# FI06463p (l(2)SH0834), Drosophila melanogaster

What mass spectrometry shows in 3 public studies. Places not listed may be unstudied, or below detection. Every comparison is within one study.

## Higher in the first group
• Fl(2)d knockdown vs lacZ control knockdown [Drosophila S2R+ cells]: 1.6x (n=4)
• RpS3 heterozygous mutant vs wild type [wing imaginal discs of third-instar larvae of Drosophila melanogaster]: 2.4x (n=3)

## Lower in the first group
• POLγ exonuclease-deficient mtDNA mutator vs tamas wild-type control [whole third instar Drosophila melanogaster larvae]: quantified only in tamas control (n=4)
• additional heterozygous Xrp1 M2-73 mutation vs RpS3 heterozygous mutant alone [wing imaginal discs of third-instar larvae of Drosophila melanogaster]: 1.6x (n=3)